At5g05990 AT5g05990/K18J17_19 in Arabidopsis thaliana

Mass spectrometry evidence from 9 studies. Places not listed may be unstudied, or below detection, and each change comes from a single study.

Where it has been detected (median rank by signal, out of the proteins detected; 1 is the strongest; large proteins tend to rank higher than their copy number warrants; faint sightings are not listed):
  mature pollen: rank 2000 of 3700 (1 study)
  whole plant: rank 3300 of 8500 (2 studies, 2100 to 4600)
  cell suspension culture: rank 2900 of 4800 (1 study)
  cultured cells: rank 3000 of 5100 (2 studies, 1800 to 4200)
  seedling: rank 3600 of 5800 (1 study)

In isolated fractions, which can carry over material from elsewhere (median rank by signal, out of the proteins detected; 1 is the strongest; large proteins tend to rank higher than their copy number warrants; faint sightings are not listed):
  cell suspension culture, soluble fraction: rank 1600 of 6000 (1 study)

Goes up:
  leaves of mature rosette of Arabidopsis thaliana; ciaf1-1 mutant vs wild type Col-0: 1.3-fold (n=2)